**ASH1, Transcriptional regulatory protein ASH1 in Saccharomyces cerevisiae [P34233]**

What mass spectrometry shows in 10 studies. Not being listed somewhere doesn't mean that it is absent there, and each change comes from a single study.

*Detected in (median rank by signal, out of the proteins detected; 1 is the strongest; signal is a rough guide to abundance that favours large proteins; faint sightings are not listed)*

cultured cells: #2500 of 3800 (2 studies, 1900 to 3100)

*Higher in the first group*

oleate vs glucose as carbon source [whole cells of Saccharomyces cerevisiae strain BY4741]: 2× (n=4)

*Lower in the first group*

Zeocin vs untreated, in wild-type cells [chromatin fraction of alpha-factor G1-arrested Saccharomyces cerevisiae cells]: 1.4× (n=3)
2 h glycerol at 37°C vs glucose, wild type [Saccharomyces cerevisiae BY4741 cells]: 1.7× (n=4)
prior heat shock vs no heat shock, 1 h glucose starvation with antimycin A [haploid Saccharomyces cerevisiae cells grown in SCD medium]: 1.9× (n=4)
prior heat shock vs no heat shock, 20 h glucose starvation with antimycin A [haploid Saccharomyces cerevisiae cells grown in SCD medium]: 2.3× (n=4)

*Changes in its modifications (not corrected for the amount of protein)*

S149 phosphorylation (P34233): rapamycin for 1 h vs untreated, in npr1 deletion cells [Saccharomyces cerevisiae cells grown in synthetic dextrose complete medium]: 1.7× higher (n=3)
S294 phosphorylation (P34233): nitrogen starvation vs exponential growth, wild type [Saccharomyces cerevisiae wild-type cells grown in synthetic dextrose complete medium]: 2.2× lower (n=6)
S442 phosphorylation (P34233): rapamycin for 1 h vs untreated, in npr1 deletion cells [Saccharomyces cerevisiae cells grown in synthetic dextrose complete medium]: 1.8× lower (n=3)
S442 phosphorylation (P34233): nitrogen starvation vs exponential growth, wild type [Saccharomyces cerevisiae wild-type cells grown in synthetic dextrose complete medium]: 2× lower (n=6)
S452 and/or S455 phosphorylation (P34233): heat shock vs exponential growth, both untreated [Saccharomyces cerevisiae cells grown in SD medium]: quantified only in exponential untreated (n=3)
S465 and/or S469 phosphorylation (P34233): heat shock vs exponential growth, both untreated [Saccharomyces cerevisiae cells grown in SD medium]: 2.6× lower (n=3)
S469 phosphorylation (P34233): nitrogen starvation vs exponential growth, wild type [Saccharomyces cerevisiae wild-type cells grown in synthetic dextrose complete medium]: 3.4× lower (n=6)
S487 phosphorylation (P34233): nitrogen starvation vs exponential growth, wild type [Saccharomyces cerevisiae wild-type cells grown in synthetic dextrose complete medium]: 2.1× lower (n=6)
S56 phosphorylation (P34233): 8 days of starvation vs exponential growth, both untreated [Saccharomyces cerevisiae cells grown in SD medium]: 3.2× lower (n=3)
S56 phosphorylation (P34233): starvation vs exponential growth [Saccharomyces cerevisiae BY4741 cells]: 2× lower (n=2)
T429 phosphorylation (P34233): nitrogen starvation vs exponential growth, wild type [Saccharomyces cerevisiae wild-type cells grown in synthetic dextrose complete medium]: 1.9× lower (n=6)
T450 phosphorylation (P34233): nitrogen starvation vs exponential growth, wild type [Saccharomyces cerevisiae wild-type cells grown in synthetic dextrose complete medium]: 1.8× higher (n=6)
T87 and/or S91 phosphorylation (P34233): starvation vs exponential growth [Saccharomyces cerevisiae BY4741 cells]: 2.6× lower (n=2)